Title: rad-23, UV excision repair protein RAD23 in Caenorhabditis elegans

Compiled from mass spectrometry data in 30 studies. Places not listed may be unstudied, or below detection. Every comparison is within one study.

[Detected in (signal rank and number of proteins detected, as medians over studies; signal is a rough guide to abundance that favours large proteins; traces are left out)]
- embryo [#290 of 1900 (1 study)]
- whole organism [#510 of 4100 (6 studies, 340 to 1300)]
- whole body [#570 of 3300 (8 studies, middle half 470 to 730)]
- young adult [#750 of 4900 (3 studies, 450 to 2900)]
- whole animal [#790 of 4700 (4 studies, 580 to 1400)]
- gonad [#610 of 2500 (1 study)]
- dauer larva [#760 of 3100 (1 study)]
- larva [#900 of 3300 (1 study)]
- intestine [#760 of 2100 (1 study)]
- adult worm [#920 of 2100 (1 study)]
- whole worm [#790 of 1400 (1 study)]
- L4 larva [#960 of 1700 (1 study)]

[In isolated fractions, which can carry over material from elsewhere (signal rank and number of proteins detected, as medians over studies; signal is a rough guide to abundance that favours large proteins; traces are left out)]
- whole-animal lysate, soluble fraction [#380 of 4000 (1 study)]

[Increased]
- UV-B (60 mJ/cm2, 6 h) vs mock treatment [whole L1 larvae of Caenorhabditis elegans (wild type N2)]: 1.5-fold (n=5)
- day 5 vs day 1 of adulthood, wild type [whole adult C. elegans worms]: 2-fold (n=4)
- tif-1A RNAi vs control RNAi at adult day 12 [whole adult Caenorhabditis elegans worms fed E. coli HT115]: 1.6-fold (n=5)

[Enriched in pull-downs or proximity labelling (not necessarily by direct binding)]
- GCN-1 pull-down vs N2 control [GFP-Trap pull-downs from Caenorhabditis elegans]: 4.8-fold (n=3)

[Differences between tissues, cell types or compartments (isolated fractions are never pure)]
- gonad vs intestine, tissue pooled from five worms [Caenorhabditis elegans]: 1.8-fold higher (n=4)

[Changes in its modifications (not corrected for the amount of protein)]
- K52 ubiquitination (diGly remnant on lysine) (Q23451): rpn-6 RNAi vs empty-vector RNAi [whole day-5 adult Caenorhabditis elegans worms]: 32-fold lower (n=3)